Danio rerio dye (Nuclear pore complex protein Nup93) [Q7ZU29]

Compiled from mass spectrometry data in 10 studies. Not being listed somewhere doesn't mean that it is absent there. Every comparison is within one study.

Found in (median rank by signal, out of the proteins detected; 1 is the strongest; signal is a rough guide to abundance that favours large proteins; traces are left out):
- larval trunk  rank 420 of 5700 (1 study)
- sperm  rank 500 of 4700 (1 study)
- retina  rank 300 of 1300 (1 study)
- PAC2 cells  rank 770 of 6400 (1 study)
- embryo  rank 1300 of 5700 (2 studies, 450 to 2100)
- larva  rank 1300 of 6000 (1 study)
- brain  rank 530 of 800 (1 study)
- liver  rank 1900 of 5200 (1 study)
- endothelial cells  rank 1300 of 2000 (1 study)